**PF3D7_0630400, Uncharacterized protein in Plasmodium falciparum**

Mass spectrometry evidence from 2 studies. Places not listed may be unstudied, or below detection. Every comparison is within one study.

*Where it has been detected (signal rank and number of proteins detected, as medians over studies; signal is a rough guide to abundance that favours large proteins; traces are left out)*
gametocytes: #1400 of 4300 (1 study)
cultured cells: #2400 of 4100 (1 study)
asexual blood stage (Plasmodium falciparum with Homo sapiens): #3100 of 5900 (1 study)

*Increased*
DPL deletion vs wild type, day 6 — Plasmodium falciparum IGP2 gametocytes in cultured human red blood cells — 1.8-fold (n=4)

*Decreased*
GD1 knockout vs wild type, day 3 — Plasmodium falciparum gametocytes in cultured human red blood cells — 2.4-fold (n=5)
GD1 knockout vs wild type, day 5 — Plasmodium falciparum gametocytes in cultured human red blood cells — 2-fold (n=5)